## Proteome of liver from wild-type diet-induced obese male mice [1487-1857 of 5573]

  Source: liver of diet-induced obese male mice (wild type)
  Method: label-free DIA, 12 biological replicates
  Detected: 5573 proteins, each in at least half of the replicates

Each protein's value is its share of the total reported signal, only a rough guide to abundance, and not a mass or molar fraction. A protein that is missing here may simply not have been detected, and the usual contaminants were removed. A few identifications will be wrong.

| gene name | accession | protein name | amount (ppm) |
| --- | --- | --- | --- |
| Nptn | P97300 | Neuroplastin | 75 |
| Serpina1e | Q00898 | Alpha-1-antitrypsin 1-5 | 75 |
| Gstm5 | P48774 | Glutathione S-transferase Mu 5 | 75 |
| Snrpb/Snrpn | P27048 | Small nuclear ribonucleoprotein-associated protein B | 75 |
| Rpl13a | P19253 | Large ribosomal subunit protein uL13 | 75 |
| Scarb1 | Q61009 | Scavenger receptor class B member 1 | 75 |
| Atl3 | Q91YH5 | Atlastin-3 | 75 |
| Steap4 | Q923B6 | Metalloreductase STEAP4 | 75 |
| Bsg | P18572 | Basigin | 75 |
| Ppt1 | O88531 | Palmitoyl-protein thioesterase 1 | 75 |
| Eif4b | Q8BGD9 | Eukaryotic translation initiation factor 4B | 74 |
| Asph | Q8BSY0 | Aspartyl/asparaginyl beta-hydroxylase | 74 |
| Nat8f2 | Q8CHQ9 | N-acetyltransferase family 8 member 2 | 74 |
| Prkar2a | Q8K1M3 | Isoform of P12367, Protein kinase, cAMP dependent regulatory, type II alpha | 74 |
| Adh4 | Q9QYY9 | All-trans-retinol dehydrogenase [NAD(+)] ADH4 | 74 |
| Lss | Q8BLN5 | Lanosterol synthase | 74 |
| Kpna4 | O35343 | Importin subunit alpha-3 | 74 |
| Txnrd1 | Q9JMH6 | Thioredoxin reductase 1, cytoplasmic | 74 |
| Apex1 | P28352 | DNA repair nuclease/redox regulator APEX1 | 74 |
| Acat3 | Q80X81 | Acetyl-Coenzyme A acetyltransferase 3 | 74 |
| Cert1 | Q9EQG9 | Ceramide transfer protein | 74 |
| Ufm1 | P61961 | Ubiquitin-fold modifier 1 | 74 |
| Spryd4 | Q91WK1 | SPRY domain-containing protein 4 | 74 |
| Acap2 | Q6ZQK5 | Arf-GAP with coiled-coil, ANK repeat and PH domain-containing protein 2 | 74 |
| Scrn3 | Q3TMH2 | Secernin-3 | 74 |
| Itih4 | A6X935 | Inter alpha-trypsin inhibitor, heavy chain 4 | 73 |
| Gorasp2 | Q99JX3 | Golgi reassembly-stacking protein 2 | 73 |
| Rab32 | Q9CZE3 | Ras-related protein Rab-32 | 73 |
| Cyp8b1 | O88962 | 7-alpha-hydroxycholest-4-en-3-one 12-alpha-hydroxylase | 73 |
| U2af2 | P26369 | Splicing factor U2AF 65 kDa subunit | 73 |
| Ankfy1 | Q810B6 | Rabankyrin-5 | 73 |
| Faf2 | Q3TDN2 | FAS-associated factor 2 | 73 |
| Ei24 | Q61070 | Etoposide-induced protein 2.4 | 73 |
| Agpat2 | Q8K3K7 | 1-acyl-sn-glycerol-3-phosphate acyltransferase beta | 73 |
| Mrps7 | Q80X85 | Small ribosomal subunit protein uS7m | 73 |
| Atp2a1 | Q8R429 | Sarcoplasmic/endoplasmic reticulum calcium ATPase 1 | 73 |
| Slc25a45 | Q8CFJ7 | Solute carrier family 25 member 45 | 73 |
| Sqstm1 | Q64337 | Sequestosome-1 | 73 |
| Ugt1a9 | Q62452 | UDP-glucuronosyltransferase 1A9 | 73 |
| Dync1h1 | Q9JHU4 | Cytoplasmic dynein 1 heavy chain 1 | 72 |
| Cald1 | E9QA16 | Isoform of E9QA15, Caldesmon 1 | 72 |
| Ppp3ca | P63328 | Protein phosphatase 3 catalytic subunit alpha | 72 |
| Sqor | Q9R112 | Sulfide:quinone oxidoreductase, mitochondrial | 72 |
| Nedd8 | P29595 | Ubiquitin-like protein NEDD8 | 72 |
| Xpo1 | Q6P5F9 | Exportin-1 | 72 |
| Dglucy | Q8BH86 | D-glutamate cyclase, mitochondrial | 72 |
| Tmem134 | Q8R0J4 | Transmembrane protein 134 | 72 |
| Nubp2 | Q9R061 | Cytosolic Fe-S cluster assembly factor NUBP2 | 72 |
| Vps4b | P46467 | Vacuolar protein sorting-associated protein 4B | 72 |
| Dctn2 | Q99KJ8 | Dynactin subunit 2 | 72 |
| Dpm1 | O70152 | Dolichol-phosphate mannosyltransferase subunit 1 | 72 |
| Babam1 | Q3UI43 | BRISC and BRCA1-A complex member 1 | 72 |
| Prpf8 | Q99PV0 | Pre-mRNA-processing-splicing factor 8 | 72 |
| Fkbp4 | P30416 | Peptidyl-prolyl cis-trans isomerase FKBP4 | 72 |
| Pxn | Q8VI36 | Paxillin | 71 |
| Ano6 | Q6P9J9 | Anoctamin-6 | 71 |
| Eml2 | Q7TNG5 | Echinoderm microtubule-associated protein-like 2 | 71 |
| Fkbp1a | P26883 | Peptidyl-prolyl cis-trans isomerase FKBP1A | 71 |
| Cct5 | P80316 | T-complex protein 1 subunit epsilon | 71 |
| Dnajb11 | Q99KV1 | DnaJ homolog subfamily B member 11 | 71 |
| Plin3 | Q9DBG5 | Perilipin-3 | 71 |
| Nudt9 | Q8BVU5 | ADP-ribose pyrophosphatase, mitochondrial | 71 |
| Cideb | O70303 | Lipid transferase CIDEB | 71 |
| Snrnp70 | Q62376 | U1 small nuclear ribonucleoprotein 70 kDa | 71 |
| Alyref | O08583 | THO complex subunit 4 | 71 |
| Ubqln1 | Q8R317 | Ubiquilin-1 | 71 |
| Akr1c12 | Q9JLI0 | Aldo_ket_red domain-containing protein | 71 |
| Nhlrc2 | Q8BZW8 | NHL repeat-containing protein 2 | 70 |
| Add3 | Q9QYB5 | Gamma-adducin | 70 |
| Mavs | Q8VCF0 | Mitochondrial antiviral-signaling protein | 70 |
| Actr1a | P61164 | Alpha-centractin | 70 |
| Numa1 | E9Q7G0 | Nuclear mitotic apparatus protein 1 | 70 |
| Pcyt1a | P49586 | Choline-phosphate cytidylyltransferase A | 70 |
| Eif2d | Q61211 | Eukaryotic translation initiation factor 2D | 70 |
| Snca | O55042 | Alpha-synuclein | 70 |
| Mia3 | Q8BI84 | Transport and Golgi organization protein 1 homolog | 70 |
| Hacd2 | Q9D3B1 | Very-long-chain (3R)-3-hydroxyacyl-CoA dehydratase 2 | 70 |
| Phactr4 | Q501J7 | Phosphatase and actin regulator 4 | 70 |
| Bpgm | P15327 | Bisphosphoglycerate mutase | 70 |
| Amfr | Q9R049 | E3 ubiquitin-protein ligase AMFR | 70 |
| Abca6 | Q8K441 | ATP-binding cassette sub-family A member 6 | 70 |
| Mrps27 | Q8BK72 | Small ribosomal subunit protein mS27 | 69 |
| Plxnb2 | B2RXS4 | Plexin-B2 | 69 |
| Commd1 | Q8K4M5 | COMM domain-containing protein 1 | 69 |
| Sh3glb2 | Q8R3V5 | Endophilin-B2 | 69 |
| Vnn1 | Q9Z0K8 | Pantetheinase | 69 |
| Septin9 | Q80UG5 | Septin-9 | 69 |
| Tubb5 | P99024 | Tubulin beta-5 chain | 69 |
| Tor1b | Q9ER41 | Torsin-1B | 69 |
| Dlat | Q8BMF4 | Dihydrolipoyllysine-residue acetyltransferase component of pyruvate dehydrogenase complex, mitochondrial | 69 |
| Pex5 | O09012 | Peroxisomal targeting signal 1 receptor | 69 |
| Mcfd2 | Q8K5B2 | Multiple coagulation factor deficiency protein 2 homolog | 69 |
| Tango2 | P54797 | Transport and Golgi organization 2 homolog | 69 |
| Mogs | Q80UM7 | Mannosyl-oligosaccharide glucosidase | 69 |
| Paics | Q9DCL9 | Bifunctional phosphoribosylaminoimidazole carboxylase/phosphoribosylaminoimidazole succinocarboxamide synthetase | 69 |
| Stam | P70297 | Signal transducing adapter molecule 1 | 69 |
| Larp1 | Q6ZQ58 | La-related protein 1 | 69 |
| Rai14 | Q9EP71 | Ankycorbin | 68 |
| Gcsh | Q91WK5 | Glycine cleavage system H protein, mitochondrial | 68 |
| Map4 | P27546 | Microtubule-associated protein 4 | 68 |
| Acox3 | Q9EPL9 | Peroxisomal acyl-coenzyme A oxidase 3 | 68 |
| Igbp1 | Q61249 | Immunoglobulin-binding protein 1 | 68 |
| Tmem9b | Q9JJR8 | Transmembrane protein 9B | 68 |
| Myh4 | Q5SX39 | Myosin-4 | 68 |
| Acp6 | Q8BP40 | Lysophosphatidic acid phosphatase type 6 | 68 |
| Stau1 | Q9Z108 | Double-stranded RNA-binding protein Staufen homolog 1 | 68 |
| Zc3h15 | Q3TIV5 | Zinc finger CCCH domain-containing protein 15 | 68 |
| Mecp2 | Q9Z2D6 | Methyl-CpG-binding protein 2 | 68 |
| Prps1 | Q9D7G0 | Ribose-phosphate pyrophosphokinase 1 | 68 |
| Oxnad1 | Q8VE38 | Oxidoreductase NAD-binding domain-containing protein 1 | 68 |
| Pfas | Q5SUR0 | Phosphoribosylformylglycinamidine synthase | 68 |
| Pcmt1 | P23506 | Protein-L-isoaspartate(D-aspartate) O-methyltransferase | 68 |
| Rps5 | P97461 | Small ribosomal subunit protein uS7 | 68 |
| Phpt1 | Q9DAK9 | 14 kDa phosphohistidine phosphatase | 68 |
| Sumo1 | P63166 | Small ubiquitin-related modifier 1 | 67 |
| Vps35 | Q9EQH3 | Vacuolar protein sorting-associated protein 35 | 67 |
| Clu | Q06890 | Clusterin | 67 |
| Fxyd1 | Q9Z239 | Phospholemman | 67 |
| Clmn | Q8C5W0 | Calmin | 67 |
| Bgn | P28653 | Biglycan | 67 |
| Dnajc19 | Q9CQV7 | Mitochondrial import inner membrane translocase subunit TIM14 | 67 |
| Eif5b | Q05D44 | Eukaryotic translation initiation factor 5B | 67 |
| Odr4 | Q4PJX1 | Protein odr-4 homolog | 67 |
| Mrpl15 | Q9CPR5 | Large ribosomal subunit protein uL15m | 67 |
| Ppp5c | Q60676 | Serine/threonine-protein phosphatase 5 | 67 |
| Cda | P56389 | Cytidine deaminase | 67 |
| Fads1 | Q920L1 | Acyl-CoA (8-3)-desaturase | 66 |
| Khdrbs1 | Q60749 | KH domain-containing, RNA-binding, signal transduction-associated protein 1 | 66 |
| Arl1 | P61211 | ADP-ribosylation factor-like protein 1 | 66 |
| Agpat3 | Q9D517 | 1-acyl-sn-glycerol-3-phosphate acyltransferase gamma | 66 |
| Lamtor1 | Q9CQ22 | Ragulator complex protein LAMTOR1 | 66 |
| Ogt | Q8CGY8 | UDP-N-acetylglucosamine--peptide N-acetylglucosaminyltransferase 110 kDa subunit | 66 |
| Kars1 | Q99MN1 | Lysine--tRNA ligase | 66 |
| Armc1 | Q9D7A8 | Armadillo repeat-containing protein 1 | 66 |
| Pygm | Q9WUB3 | Glycogen phosphorylase, muscle form | 66 |
| Slc25a4 | P48962 | ADP/ATP translocase 1 | 66 |
| Pmm2 | Q9Z2M7 | Phosphomannomutase 2 | 66 |
| Raver1 | Q9CW46 | Ribonucleoprotein PTB-binding 1 | 66 |
| Acad10 | Q8K370 | Acyl-CoA dehydrogenase family member 10 | 66 |
| Yars | A2A7S7 | Isoform of Q91WQ3, Tyrosine--tRNA ligase | 66 |
| Fndc3a | Q8BX90 | Fibronectin type-III domain-containing protein 3A | 66 |
| Smc1a | Q9CU62 | Structural maintenance of chromosomes protein 1A | 66 |
| Atad1 | Q9D5T0 | Outer mitochondrial transmembrane helix translocase | 65 |
| Amt | Q8CFA2 | Aminomethyltransferase, mitochondrial | 65 |
| Abcg2 | Q7TMS5 | Broad substrate specificity ATP-binding cassette transporter ABCG2 | 65 |
| Irf3 | P70671 | Interferon regulatory factor 3 | 65 |
| Ddx21 | Q9JIK5 | Nucleolar RNA helicase 2 | 65 |
| Ccar1 | Q8CH18 | Cell division cycle and apoptosis regulator protein 1 | 65 |
| Kif1b | Q60575 | Kinesin-like protein KIF1B | 65 |
| Mtdh | Q80WJ7 | Protein LYRIC | 65 |
| Eif4g2 | G3XA17 | Isoform of Q62448, Eukaryotic translation initiation factor 4 gamma 2 | 65 |
| Ybx1 | P62960 | Y-box-binding protein 1 | 65 |
| Uck1 | P52623 | Uridine-cytidine kinase 1 | 65 |
| Hnrnpll | Q921F4 | Heterogeneous nuclear ribonucleoprotein L-like | 65 |
| Lrrc47 | Q505F5 | Leucine-rich repeat-containing protein 47 | 64 |
| Fetub | Q9QXC1 | Fetuin-B | 64 |
| Ndufb3 | Q9CQZ6 | NADH dehydrogenase [ubiquinone] 1 beta subcomplex subunit 3 | 64 |
| C4b | P01029 | Complement C4-B | 64 |
| Myl6 | Q60605 | Myosin light polypeptide 6 | 64 |
| Fkbp8 | O35465 | Peptidyl-prolyl cis-trans isomerase FKBP8 | 64 |
| Marchf5 | Q3KNM2 | E3 ubiquitin-protein ligase MARCHF5 | 64 |
| Scrn2 | Q8VCA8 | Secernin-2 | 64 |
| Mup17 | B5X0G2 | Major urinary protein 17 | 64 |
| Clic1 | Q9Z1Q5 | Chloride intracellular channel protein 1 | 64 |
| Slc25a42 | Q8R0Y8 | Mitochondrial coenzyme A transporter SLC25A42 | 64 |
| Qki | Q9QYS9 | KH domain-containing RNA-binding protein QKI | 64 |
| Hdhd5 | Q91WM2 | Haloacid dehalogenase-like hydrolase domain-containing 5 | 64 |
| Fn3k | Q9ER35 | Fructosamine-3-kinase | 64 |
| Cisd3 | B1AR13 | CDGSH iron-sulfur domain-containing protein 3, mitochondrial | 64 |
| Abce1 | P61222 | ATP-binding cassette sub-family E member 1 | 64 |
| Gaa | P70699 | Lysosomal alpha-glucosidase | 64 |
| Ifi35 | Q9D8C4 | Interferon-induced 35 kDa protein homolog | 64 |
| Gpld1 | Q8VCU2 | Isoform of O70362, Glycosyl-phosphatidylinositol-specific phospholipase D | 64 |
| Gmppb | Q8BTZ7 | Mannose-1-phosphate guanylyltransferase catalytic subunit beta | 64 |
| Arpc5l | Q9D898 | Actin-related protein 2/3 complex subunit 5-like protein | 63 |
| Xpnpep1 | Q6P1B1 | Xaa-Pro aminopeptidase 1 | 63 |
| Mrpl24 | Q9CQ06 | Large ribosomal subunit protein uL24m | 63 |
| Rala | P63321 | Ras-related protein Ral-A | 63 |
| Dtd2 | Q8BHA3 | D-aminoacyl-tRNA deacylase 2 | 63 |
| Sbds | P70122 | Ribosome maturation protein SBDS | 63 |
| Dsg2 | O55111 | Desmoglein-2 | 63 |
| Lhpp | Q9D7I5 | Phospholysine phosphohistidine inorganic pyrophosphate phosphatase | 63 |
| Sptbn2 | Q68FG2 | Spectrin beta chain | 63 |
| Nsf | P46460 | Vesicle-fusing ATPase | 63 |
| Eif3g | Q9Z1D1 | Eukaryotic translation initiation factor 3 subunit G | 63 |
| Nsfl1c | Q9CZ44 | NSFL1 cofactor p47 | 63 |
| Cfi | Q61129 | Complement factor I | 63 |
| Atp13a1 | Q9EPE9 | Endoplasmic reticulum transmembrane helix translocase | 63 |
| Irgm1 | Q60766 | Immunity-related GTPase family M protein 1 | 63 |
| Rdh10 | Q8VCH7 | Retinol dehydrogenase 10 | 63 |
| Pccb | Q99MN9 | Propionyl-CoA carboxylase beta chain, mitochondrial | 63 |
| Serpinh1 | P19324 | Serpin H1 | 63 |
| 2900026A02Rik | A0A1B0GR85 | Isoform of Q8BRV5, Tankyrase_bdg_C domain-containing protein | 63 |
| Pdk1 | Q8BFP9 | [Pyruvate dehydrogenase (acetyl-transferring)] kinase isozyme 1, mitochondrial | 63 |
| Wdr48 | Q8BH57 | WD repeat-containing protein 48 | 63 |
| Nrdc | Q8BHG1 | Nardilysin | 63 |
| Aimp1 | P31230 | Aminoacyl tRNA synthase complex-interacting multifunctional protein 1 | 63 |
| Sel1l | Q9Z2G6 | Protein sel-1 homolog 1 | 63 |
| Tat | Q8QZR1 | Tyrosine aminotransferase | 62 |
| Cul4a | Q3TCH7 | Cullin-4A | 62 |
| Sdf2l1 | Q9ESP1 | Stromal cell-derived factor 2-like protein 1 | 62 |
| Sdhaf2 | Q8C6I2 | Succinate dehydrogenase assembly factor 2, mitochondrial | 62 |
| Huwe1 | Q7TMY8 | E3 ubiquitin-protein ligase HUWE1 | 62 |
| Nop56 | Q9D6Z1 | Nucleolar protein 56 | 62 |
| Napg | Q9CWZ7 | Gamma-soluble NSF attachment protein | 62 |
| Srgap2 | Q91Z67 | SLIT-ROBO Rho GTPase-activating protein 2 | 62 |
| Cltb | Q6IRU5 | Clathrin light chain B | 62 |
| Safb2 | Q80YR5 | Scaffold attachment factor B2 | 62 |
| Hnrnpc | Q9Z204 | Heterogeneous nuclear ribonucleoproteins C1/C2 | 62 |
| Ptpn11 | P35235 | Tyrosine-protein phosphatase non-receptor type 11 | 62 |
| Sf3b3 | Q921M3 | Splicing factor 3B subunit 3 | 62 |
| Ptbp3 | Q8BHD7 | Polypyrimidine tract-binding protein 3 | 62 |
| Cd36 | Q08857 | Platelet glycoprotein 4 | 62 |
| Luc7l2 | Q7TNC4 | Putative RNA-binding protein Luc7-like 2 | 62 |
| Atg3 | Q9CPX6 | Ubiquitin-like-conjugating enzyme ATG3 | 62 |
| Ciao3 | Q7TMW6 | Cytosolic iron-sulfur assembly component 3 | 61 |
| Cybc1 | Q3TYS2 | Cytochrome b-245 chaperone 1 | 61 |
| Pdap1 | Q3UHX2 | 28 kDa heat- and acid-stable phosphoprotein | 61 |
| Mcat | Q8R3F5 | Malonyl-CoA-acyl carrier protein transacylase, mitochondrial | 61 |
| Vars1 | Q9Z1Q9 | Valine--tRNA ligase | 61 |
| Timm44 | O35857 | Mitochondrial import inner membrane translocase subunit TIM44 | 61 |
| Tns1 | A0A087WQM0 | Isoform of E9Q0S6, Tensin 1 | 61 |
| Dkc1 | Q9ESX5 | H/ACA ribonucleoprotein complex subunit DKC1 | 61 |
| Iqgap1 | Q9JKF1 | Ras GTPase-activating-like protein IQGAP1 | 61 |
| Dazap1 | Q9JII5 | DAZ-associated protein 1 | 61 |
| Mrpl12 | Q9DB15 | Large ribosomal subunit protein bL12m | 61 |
| St13 | Q99L47 | Hsc70-interacting protein | 61 |
| Pik3ap1 | Q9EQ32 | Phosphoinositide 3-kinase adapter protein 1 | 61 |
| Mtnd5 | P03921 | NADH-ubiquinone oxidoreductase chain 5 | 61 |
| Rigi | Q6Q899 | Antiviral innate immune response receptor RIG-I | 61 |
| Ndufb10 | Q9DCS9 | NADH dehydrogenase [ubiquinone] 1 beta subcomplex subunit 10 | 61 |
| Hao1 | Q9WU19 | 2-Hydroxyacid oxidase 1 | 61 |
| Ctsc | P97821 | Dipeptidyl peptidase 1 | 61 |
| Egfr | Q01279 | Epidermal growth factor receptor | 61 |
| Pigs | Q6PD26 | GPI-anchor transamidase component PIGS | 61 |
| Agmo | Q8BS35 | Alkylglycerol monooxygenase | 61 |
| Rfk | Q8CFV9 | Riboflavin kinase | 61 |
| Fam114a1 | Q9D281 | Protein Noxp20 | 61 |
| Pgm3 | Q9CYR6 | Phosphoacetylglucosamine mutase | 60 |
| Apoa5 | Q8C7G5 | Apolipoprotein A-V | 60 |
| Acyp1 | P56376 | Acylphosphatase-1 | 60 |
| Ighg1 | P01868 | Ig gamma-1 chain C region secreted form | 60 |
| Myo1b | Q7TQD7 | Isoform of P46735, Myo1b protein | 60 |
| Cdh2 | P15116 | Cadherin-2 | 60 |
| Tmx4 | Q8C0L0 | Thioredoxin-related transmembrane protein 4 | 60 |
| Mrpl1 | Q99N96 | Large ribosomal subunit protein uL1m | 60 |
| Cyp4f14 | Q9EP75 | Leukotriene-B4 omega-hydroxylase 3 | 60 |
| Cgn | A0A5F8MPT6 | Isoform of P59242, Myosin_tail_1 domain-containing protein | 60 |
| Sec16b | Q91XT4 | Protein transport protein Sec16B | 60 |
| Oxsm | Q9D404 | 3-oxoacyl-[acyl-carrier-protein] synthase, mitochondrial | 60 |
| Hax1 | O35387 | HCLS1-associated protein X-1 | 60 |
| Usp47 | Q8BY87 | Ubiquitin carboxyl-terminal hydrolase 47 | 60 |
| Cstf1 | Q99LC2 | Cleavage stimulation factor subunit 1 | 59 |
| Mipep | A6H611 | Mitochondrial intermediate peptidase | 59 |
| Nat2 | P50295 | Arylamine N-acetyltransferase 2 | 59 |
| Psmd13 | Q9WVJ2 | 26S proteasome non-ATPase regulatory subunit 13 | 59 |
| Psmb3 | Q9R1P1 | Proteasome subunit beta type-3 | 59 |
| Itsn1 | Q9Z0R4 | Intersectin-1 | 59 |
| Tbrg4 | Q91YM4 | FAST kinase domain-containing protein 4 | 59 |
| Amdhd2 | Q8JZV7 | N-acetylglucosamine-6-phosphate deacetylase | 59 |
| Lmnb2 | P21619 | Lamin-B2 | 59 |
| Cdk5 | P49615 | Cyclin-dependent kinase 5 | 59 |
| Gga1 | Q8R0H9 | ADP-ribosylation factor-binding protein GGA1 | 59 |
| Aacs | Q9D2R0 | Acetoacetyl-CoA synthetase | 59 |
| Krt19 | P19001 | Keratin, type I cytoskeletal 19 | 59 |
| Acot12 | Q9DBK0 | Acetyl-coenzyme A thioesterase | 59 |
| Apom | Q9Z1R3 | Apolipoprotein M | 59 |
| Idh3b | Q91VA7 | Isocitrate dehydrogenase | 58 |
| Arfgap1 | Q9EPJ9 | ADP-ribosylation factor GTPase-activating protein 1 | 58 |
| Susd2 | Q9DBX3 | Sushi domain-containing protein 2 | 58 |
| Slc25a23 | Q6GQS1 | Mitochondrial adenyl nucleotide antiporter SLC25A23 | 58 |
| Plg | P20918 | Plasminogen | 58 |
| Cadps2 | Q8BYR5 | Calcium-dependent secretion activator 2 | 58 |
| Phkb | Q7TSH2 | Phosphorylase b kinase regulatory subunit beta | 58 |
| S100a13 | P97352 | Protein S100-A13 | 58 |
| Colgalt1 | Q8K297 | Procollagen galactosyltransferase 1 | 58 |
| Rtcb | Q99LF4 | RNA-splicing ligase RtcB homolog | 58 |
| Kpna3 | O35344 | Importin subunit alpha-4 | 58 |
| Col6a2 | Q02788 | Collagen alpha-2(VI) chain | 58 |
| Chil3 | O35744 | Chitinase-like protein 3 | 58 |
| Lage3 | Q9CR70 | EKC/KEOPS complex subunit Lage3 | 58 |
| Nmt1 | O70310 | Glycylpeptide N-tetradecanoyltransferase 1 | 58 |
| Glt1d1 | A4FUP9 | Glycosyltransferase 1 domain-containing protein 1 | 58 |
| Apoh | Q01339 | Beta-2-glycoprotein 1 | 58 |
| Srr | Q9QZX7 | Serine racemase | 58 |
| Ube2m | P61082 | NEDD8-conjugating enzyme Ubc12 | 58 |
| Gss | P51855 | Glutathione synthetase | 58 |
| Apool | Q78IK4 | MICOS complex subunit Mic27 | 57 |
| Cyp3a25 | O09158 | Cytochrome P450 3A25 | 57 |
| Paqr9 | Q6TCG2 | Membrane progesterone receptor epsilon | 57 |
| Esyt1 | Q3U7R1 | Extended synaptotagmin-1 | 57 |
| Tstd1 | E9PY03 | Rhodanese domain-containing protein | 57 |
| Denr | Q9CQJ6 | Density-regulated protein | 57 |
| Cdc42bpb | Q7TT50 | Serine/threonine-protein kinase MRCK beta | 57 |
| Gfm2 | Q8R2Q4 | Ribosome-releasing factor 2, mitochondrial | 57 |
| Sec23ip | Q6NZC7 | SEC23-interacting protein | 57 |
| C6 | E9Q6D8 | Complement component C6 | 57 |
| Deptor | Q570Y9 | DEP domain-containing mTOR-interacting protein | 57 |
| Actbl2 | Q8BFZ3 | Beta-actin-like protein 2 | 57 |
| Nubpl | Q9CWD8 | Iron-sulfur cluster transfer protein NUBPL | 57 |
| Eno3 | P21550 | Beta-enolase | 57 |
| Cdc37 | Q61081 | Hsp90 co-chaperone Cdc37 | 57 |
| Phyh | O35386 | Phytanoyl-CoA dioxygenase, peroxisomal | 57 |
| Cpped1 | Q8BFS6 | Serine/threonine-protein phosphatase CPPED1 | 57 |
| Tmpo | Q61029 | Lamina-associated polypeptide 2, isoforms beta/delta/epsilon/gamma | 57 |
| Pip4k2b | Q80XI4 | Phosphatidylinositol 5-phosphate 4-kinase type-2 beta | 57 |
| Mrps16 | Q9CPX7 | Small ribosomal subunit protein bS16m | 57 |
| Picalm | Q7M6Y3 | Phosphatidylinositol-binding clathrin assembly protein | 57 |
| Tpp2 | Q64514 | Tripeptidyl-peptidase 2 | 57 |
| Ndufaf4 | Q9D1H6 | NADH dehydrogenase [ubiquinone] 1 alpha subcomplex assembly factor 4 | 56 |
| Napa | Q9DB05 | Alpha-soluble NSF attachment protein | 56 |
| Snx15 | Q91WE1 | Sorting nexin-15 | 56 |
| Ap1b1 | O35643 | AP-1 complex subunit beta-1 | 56 |
| Cyp2c68 | K7N6C2 | Cytochrome P450, family 2, subfamily c, polypeptide 68 | 56 |
| Mrc1 | Q61830 | Macrophage mannose receptor 1 | 56 |
| Aspg | A0JNU3 | 60 kDa lysophospholipase | 56 |
| Rab5b | P61021 | Ras-related protein Rab-5B | 56 |
| Mrps5 | Q99N87 | Small ribosomal subunit protein uS5m | 56 |
| Gpd1l | Q3ULJ0 | Glycerol-3-phosphate dehydrogenase 1-like protein | 56 |
| Matk | P41242 | Megakaryocyte-associated tyrosine-protein kinase | 56 |
| Clec4f | A0A0R4IZZ5 | Isoform of P70194, C-type lectin domain family 4 member F | 56 |
| Guk1 | Q64520 | Guanylate kinase | 56 |
| Tfb1m | Q8JZM0 | Dimethyladenosine transferase 1, mitochondrial | 56 |
| Chkb | O55229 | Choline/ethanolamine kinase | 56 |
| Abcf1 | Q6P542 | ATP-binding cassette sub-family F member 1 | 56 |
| Hdgfl2 | Q3UMU9 | Hepatoma-derived growth factor-related protein 2 | 56 |
| Aifm2 | Q8BUE4 | Ferroptosis suppressor protein 1 | 56 |
| Plbd2 | Q3TCN2 | Putative phospholipase B-like 2 | 56 |
| Naga | Q9QWR8 | Alpha-N-acetylgalactosaminidase | 56 |
| Trap1 | Q9CQN1 | Heat shock protein 75 kDa, mitochondrial | 56 |
| Nedd4 | P46935 | E3 ubiquitin-protein ligase NEDD4 | 55 |
| Ptges2 | Q8BWM0 | Prostaglandin E synthase 2 | 55 |
| Acp5 | Q05117 | Tartrate-resistant acid phosphatase type 5 | 55 |
| Cyp39a1 | Q9JKJ9 | 24-hydroxycholesterol 7-alpha-hydroxylase | 55 |
| Prxl2a | Q9CYH2 | Peroxiredoxin-like 2A | 55 |
| Nme3 | Q9WV85 | Nucleoside diphosphate kinase 3 | 55 |
| Pyurf | Q9D1C3 | Protein preY, mitochondrial | 55 |
| Kif5b | Q61768 | Kinesin-1 heavy chain | 55 |
| Scfd1 | Q8BRF7 | Sec1 family domain-containing protein 1 | 55 |
| Iars2 | Q8BIJ6 | Isoleucine--tRNA ligase, mitochondrial | 55 |
| Abcf3 | Q8K268 | ATP-binding cassette sub-family F member 3 | 55 |
| Rangap1 | P46061 | Ran GTPase-activating protein 1 | 55 |
| Lancl1 | O89112 | Glutathione S-transferase LANCL1 | 55 |
| Sra1 | Q80VJ2 | Steroid receptor RNA activator 1 | 55 |
| Iba57 | Q8CAK1 | Iron-sulfur cluster assembly factor IBA57, mitochondrial | 55 |
| Pfkl | P12382 | ATP-dependent 6-phosphofructokinase, liver type | 55 |
| Ahsg | P29699 | Alpha-2-HS-glycoprotein | 55 |
| Snrpd3 | P62320 | Small nuclear ribonucleoprotein Sm D3 | 55 |
| Gemin5 | Q8BX17 | Gem-associated protein 5 | 55 |
| S100a8 | P27005 | Protein S100-A8 | 55 |
| Atxn10 | P28658 | Ataxin-10 | 55 |
| Fkbp5 | Q64378 | Peptidyl-prolyl cis-trans isomerase FKBP5 | 55 |
| Tsnax | Q9QZE7 | Translin-associated protein X | 55 |
| Magoh/Magohb | P61327 | Protein mago nashi homolog | 55 |
| Hprt1 | P00493 | Hypoxanthine-guanine phosphoribosyltransferase | 55 |
| Gpihbp1 | Q9D1N2 | Glycosylphosphatidylinositol-anchored high density lipoprotein-binding protein 1 | 55 |
| Pam16 | Q9CQV1 | Mitochondrial import inner membrane translocase subunit TIM16 | 54 |
| Dnaja1 | P63037 | DnaJ homolog subfamily A member 1 | 54 |
| Nars2 | Q8BGV0 | Asparaginyl-tRNA synthetase | 54 |
| Eif2s2 | Q99L45 | Eukaryotic translation initiation factor 2 subunit 2 | 54 |
| Mrpl57 | Q9CQF8 | Large ribosomal subunit protein mL63 | 54 |
| Pak2 | Q8CIN4 | Serine/threonine-protein kinase PAK 2 | 54 |
| Itga1 | Q3V3R4 | Integrin alpha-1 | 54 |
| H1-5 | P43276 | Histone H1.5 | 54 |
| Slc25a21 | Q8BZ09 | Mitochondrial 2-oxodicarboxylate carrier | 54 |
| Supt5h | O55201 | Transcription elongation factor SPT5 | 54 |
| Numb | Q9QZS3 | Protein numb homolog | 54 |
| Sars1 | P26638 | Serine--tRNA ligase, cytoplasmic | 54 |
| Hexb | P20060 | Beta-hexosaminidase subunit beta | 54 |
| Serpinb1a | Q9D154 | Leukocyte elastase inhibitor A | 54 |
| Pdk2 | Q9JK42 | [Pyruvate dehydrogenase (acetyl-transferring)] kinase isozyme 2, mitochondrial | 54 |